Chlorocebus sabaeus SETD1A (SET domain containing 1A, histone lysine methyltransferase) [A0A0D9R0E6]

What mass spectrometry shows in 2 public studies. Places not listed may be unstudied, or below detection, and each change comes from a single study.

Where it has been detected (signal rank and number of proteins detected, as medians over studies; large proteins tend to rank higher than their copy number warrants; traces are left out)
* Vero E6 cells (Chlorocebus sabaeus with Severe acute respiratory syndrome coronavirus 2) | #3100 of 6100 (1 study)
* Vero E6 cells | #3500 of 6100 (1 study)
* COS-7 cells | #4100 of 7900 (1 study)